Title: Danio rerio cenpi Centromere protein I [F1QJK1]

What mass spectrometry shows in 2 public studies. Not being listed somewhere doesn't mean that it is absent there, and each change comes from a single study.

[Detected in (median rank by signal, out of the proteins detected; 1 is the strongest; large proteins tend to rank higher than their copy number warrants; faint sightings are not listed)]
sperm	no. 2900 of 4700 (1 study)

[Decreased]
day 14 (stationary phase) vs day 8 (exponential phase) — zebrafish PAC2 embryonic cell line cultured cells — 3.4x (n=4)
day 28 (late stationary phase) vs day 4 (early exponential phase) — zebrafish PAC2 embryonic cell line cultured cells — 3.2x (n=3)
day 18 (early stationary phase) vs day 7 (mid-exponential phase) — zebrafish PAC2 embryonic cell line cultured cells — 3x (n=3)